# PS O-36:2

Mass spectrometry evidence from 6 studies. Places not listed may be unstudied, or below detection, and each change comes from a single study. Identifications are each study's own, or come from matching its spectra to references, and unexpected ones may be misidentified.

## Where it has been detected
- cultured cells (Trypanosoma brucei brucei)  2 studies
- RCC4 cells (Homo sapiens)  1 study
- macrophages (Mus musculus)  1 study
- brain (Mus musculus)  1 study
- spinal cord (Mus musculus)  1 study
- blood serum (Rattus norvegicus)  1 study

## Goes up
- brain of Plp1-iCKO-Myrf mice | Cre-positive (Myrf loss) vs Cre-negative, 6 weeks after tamoxifen | 2.3x (n=3)

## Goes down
- spinal cord of Plp1-iCKO-Myrf mice | Cre-positive (Myrf loss) vs Cre-negative, 18 weeks after tamoxifen | 2x (n=8)